Title: Adenylate cyclase (ADCY5) in Sus scrofa

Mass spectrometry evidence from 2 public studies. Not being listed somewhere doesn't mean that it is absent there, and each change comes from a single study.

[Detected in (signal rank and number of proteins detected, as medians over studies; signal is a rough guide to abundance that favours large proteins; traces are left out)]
  caudate nucleus | no. 670 of 5100 (1 study)
  artery | no. 560 of 2100 (1 study)

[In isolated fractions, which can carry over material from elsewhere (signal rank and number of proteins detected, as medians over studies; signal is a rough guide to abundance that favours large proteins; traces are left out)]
  artery, decellularized extracellular matrix | no. 340 of 2400 (1 study)